## Mus musculus Myo9b – Unconventional myosin-IXb (entries 1 to 152 of 305)

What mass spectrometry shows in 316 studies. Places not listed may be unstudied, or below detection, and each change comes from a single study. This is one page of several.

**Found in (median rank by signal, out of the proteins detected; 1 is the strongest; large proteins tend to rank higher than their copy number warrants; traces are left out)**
* ML-1 cells; rank 440 of 7000 (1 study)
* naive CD4+ T cells; rank 410 of 4200 (2 studies, 340 to 480)
* MH22a cells; rank 580 of 6300 (1 study)
* aortic root; rank 420 of 2400 (1 study)
* cortical astrocytes; rank 710 of 6500 (1 study)
* E0771 cells; rank 730 of 6000 (1 study)
* lymph node T cells; rank 820 of 7000 (1 study)
* reticulocytes; rank 490 of 2500 (1 study)
* alveolar macrophages; rank 660 of 4000 (1 study)
* lung fibroblasts; rank 880 of 7100 (1 study)
* B16-F10 cells; rank 990 of 7400 (1 study)
* preosteoclasts; rank 860 of 5600 (1 study)
* Th2 cells; rank 1000 of 7200 (2 studies, 960 to 1100)
* embryo head; rank 1100 of 7400 (1 study)
* γδT17 cells; rank 1000 of 6100 (1 study)
* activated CD4+ T cells; rank 920 of 4600 (2 studies, 850 to 980)
* podocytes; rank 1300 of 7400 (1 study)
* N9 microglia; rank 1200 of 6300 (1 study)
* B cells; rank 1200 of 6800 (2 studies, 85 to 2400)
* bone marrow neutrophils; rank 960 of 4000 (3 studies, 720 to 1600)
* MutuDC cells; rank 1300 of 6400 (1 study)
* spinal cord macrophages; rank 1500 of 8400 (1 study)
* forebrain excitatory neurons; rank 1100 of 4700 (1 study)
* circle of Willis; rank 1100 of 4000 (1 study)
* naive CD8+ T cells; rank 1200 of 4700 (2 studies, 940 to 1400)
* lung neutrophils; rank 1100 of 4000 (2 studies, 810 to 1400)
* LLC cells; rank 1300 of 5500 (1 study)
* bone marrow-derived macrophages; rank 1200 of 4300 (12 studies, middle half 890 to 1800)
* blood progenitor cells; rank 1700 of 8300 (1 study)
* B16 cells; rank 1400 of 5600 (1 study)
* T cells; rank 1500 of 6100 (3 studies, 1100 to 2500)
* Th17 cells; rank 1300 of 4600 (2 studies, 510 to 2100)
* AML cells; rank 1500 of 5600 (1 study)
* pericytes; rank 1400 of 5000 (1 study)
* NSC-34 cells; rank 1600 of 6300 (1 study)
* cytotoxic T cells; rank 1600 of 6600 (5 studies, 1400 to 1900)
* activated splenocytes; rank 1400 of 5000 (1 study)
* blood myeloid cells; rank 1600 of 6000 (1 study)
* Hoxb8-derived neutrophils; rank 1300 of 3900 (1 study)
* macrophages; rank 1600 of 5500 (2 studies, 1400 to 1700)
* leukemia stem cells; rank 1700 of 6100 (2 studies, 1500 to 1900)
* fibroblasts; rank 1700 of 6400 (2 studies, 780 to 2700)
* T-cell blasts; rank 1400 of 4100 (1 study)
* activated B cells; rank 1900 of 7800 (2 studies, 1300 to 2600)
* bone marrow-derived macrophages (Mus musculus with Mycobacterium avium); rank 1000 of 2100 (1 study)
* Pfa1 embryonic fibroblasts; rank 1200 of 2800 (1 study)
* fetal liver HSPCs; rank 1300 of 3300 (1 study)
* cultured microglia; rank 2000 of 7000 (1 study)
* blood basophils; rank 1400 of 3700 (1 study)
* bone marrow monocytes; rank 1500 of 4100 (1 study)
* peritoneal mast cells; rank 1600 of 4700 (1 study)
* bone marrow-derived dendritic cells; rank 1400 of 3200 (1 study)
* pancreatic epithelial cells; rank 1800 of 5400 (1 study)
* lymph node fibroblastic reticular cells; rank 1300 of 2800 (1 study)
* colon epithelial cells; rank 2000 of 6200 (2 studies, 1700 to 2300)
* cortical GFP-negative cells; rank 1600 of 3900 (2 studies, 1100 to 2100)
* synovial fluid; rank 1200 of 2000 (1 study)
* spleen B cells; rank 2000 of 5900 (2 studies, 1800 to 2300)
* oocytes; rank 1400 of 2700 (2 studies, 170 to 2500)
* hepatoma cells; rank 2400 of 8600 (1 study)
* CD8+ T cells; rank 2200 of 6700 (12 studies, middle half 1800 to 2600)
* Ba/F3 cells; rank 2000 of 5300 (2 studies, 1900 to 2100)
* bone marrow inflammatory monocytes; rank 2200 of 6700 (1 study)
* skeletal muscle fibers; rank 1200 of 1800 (1 study)
* sciatic nerve; rank 2300 of 6700 (4 studies, 1700 to 3400)
* peritoneal exudate cells; rank 1900 of 4700 (1 study)
* CD4+ T cells; rank 2400 of 7100 (7 studies, 600 to 3900)
* natural killer cells; rank 1900 of 4600 (2 studies, 1600 to 2200)
* spleen; rank 2400 of 7000 (10 studies, middle half 1500 to 3300)
* osteoclasts; rank 1700 of 3400 (1 study)
* iKras PDAC cells; rank 2100 of 5100 (1 study)
* NIH-3T3 cells; rank 2100 of 5300 (6 studies, 1100 to 2600)
* calvarial osteoblasts; rank 2000 of 4800 (1 study)
* LM3 cells; rank 2200 of 5800 (1 study)
* dorsal root ganglion; rank 2700 of 7900 (3 studies, 2700 to 3800)
* primary myoblasts; rank 2400 of 6000 (1 study)
* bEnd.3 cells; rank 2300 of 5600 (1 study)
* mast cells; rank 2500 of 6600 (1 study)
* embryonic fibroblasts; rank 2500 of 6400 (19 studies, middle half 1600 to 2900)
* lineage-negative bone marrow cells; rank 2000 of 4000 (1 study)
* mini-oocytes; rank 2400 of 6000 (1 study)
* Hoxb8-derived macrophages; rank 2200 of 5100 (2 studies, 2200 to 2300)
* RAW264.7 cells; rank 2200 of 5100 (4 studies, 820 to 2700)
* epididymal white adipose tissue; rank 2300 of 5500 (4 studies, 2000 to 3300)
* heart; rank 2200 of 4800 (6 studies, 500 to 2800)
* thymus; rank 2900 of 7800 (3 studies, 1600 to 3000)
* visceral adipose tissue; rank 3000 of 8700 (1 study)
* spermatocytes; rank 2700 of 7000 (1 study)
* retinal progenitor cells; rank 2300 of 4700 (1 study)
* microglia; rank 2500 of 5600 (8 studies, middle half 2000 to 3100)
* hepatocytes; rank 2900 of 7700 (2 studies, 2300 to 3600)
* posterior presomitic mesoderm; rank 2900 of 7400 (1 study)
* pluripotent stem cells; rank 2800 of 7000 (1 study)
* lung tumor; rank 2500 of 5500 (1 study)
* bone marrow; rank 3000 of 7600 (2 studies, 2900 to 3000)
* bone marrow pro/pre-B cells; rank 2200 of 4200 (1 study)
* liver; rank 2700 of 5700 (33 studies, middle half 2000 to 3400)
* ileum; rank 2800 of 6100 (1 study)
* femur; rank 2800 of 6200 (1 study)
* 3T3-L1 adipocytes; rank 2000 of 3000 (1 study)
* immortalized bone marrow-derived macrophages; rank 2600 of 5100 (3 studies, 1900 to 2600)
* glomeruli; rank 3600 of 9700 (1 study)
* NCU10K cells; rank 2200 of 3600 (1 study)
* IMG microglial cells; rank 3200 of 7700 (2 studies)
* pelvis; rank 2900 of 6100 (1 study)
* gonadal white adipocytes; rank 3200 of 7600 (1 study)
* striatum; rank 3400 of 8300 (2 studies, 2000 to 4700)
* nucleus pulposus; rank 2400 of 4300 (1 study)
* peritoneal macrophages; rank 3100 of 6800 (1 study)
* subcutaneous adipose tissue; rank 3500 of 8700 (1 study)
* somites; rank 3300 of 7500 (1 study)
* testis; rank 3200 of 7200 (5 studies, 860 to 5400)
* Neuro-2a cells; rank 3300 of 7200 (2 studies, 1900 to 4600)
* spermatogonia; rank 3000 of 5900 (2 studies, 2700 to 3200)
* AML12 cells; rank 2900 of 5600 (2 studies, 2500 to 3400)
* BV-2 cells; rank 3100 of 6200 (3 studies, 2300 to 3900)
* anterior presomitic mesoderm; rank 3400 of 7500 (1 study)
* forearm bone; rank 3100 of 6400 (1 study)
* Hoxb8 progenitor cells; rank 2700 of 4800 (1 study)
* embryonic stem cells; rank 3100 of 5900 (14 studies, middle half 2500 to 3300)
* J774A.1 cells; rank 3100 of 5900 (1 study)
* diaphragm; rank 3100 of 6100 (1 study)
* C2C12 cells; rank 3100 of 6100 (2 studies, 3000 to 3300)
* reprogrammed hepatocytes; rank 2500 of 3800 (1 study)
* pancreatic cancer cells; rank 3400 of 7100 (1 study)
* tenocytes; rank 3200 of 6200 (1 study)
* full-grown oocytes; rank 2700 of 4200 (1 study)
* head; rank 3100 of 5800 (1 study)
* embryo; rank 3100 of 5700 (1 study)
* pancreas; rank 3500 of 7000 (3 studies, 1800 to 4400)
* brown adipose tissue; rank 3300 of 6100 (3 studies, 1800 to 4200)
* proximal colon; rank 3200 of 5900 (1 study)
* BMA3.1A7 cells; rank 3100 of 5500 (1 study)
* kidney; rank 3700 of 7700 (6 studies, 1500 to 5600)
* cancer-associated fibroblasts; rank 3100 of 5500 (1 study)
* distal colon; rank 3300 of 6000 (1 study)
* round spermatids; rank 3600 of 7000 (1 study)
* cardiac outflow tract; rank 3400 of 6200 (1 study)
* skin fibroblasts; rank 3200 of 5400 (1 study)
* forebrain; rank 3800 of 7600 (1 study)
* cortical neurons (Mus musculus with West Nile virus); rank 3100 of 4800 (1 study)
* liver sinusoidal endothelial cells; rank 3600 of 6500 (1 study)
* lung; rank 3600 of 6500 (12 studies, middle half 2700 to 3800)
* cerebral cortex; rank 3900 of 7600 (2 studies, 2400 to 5500)
* thoracic aorta; rank 4100 of 7900 (1 study)
* cortical neurons; rank 3200 of 4900 (1 study)
* colon; rank 4000 of 7500 (3 studies, 1300 to 5200)
* muscle stem cells; rank 3900 of 6900 (1 study)
* splenic red pulp macrophages; rank 3800 of 6400 (1 study)
* Hepa 1-6 cells; rank 4100 of 7800 (1 study)
* immortalized macrophages; rank 3300 of 4900 (1 study)
* MEF cells; rank 3400 of 5100 (1 study)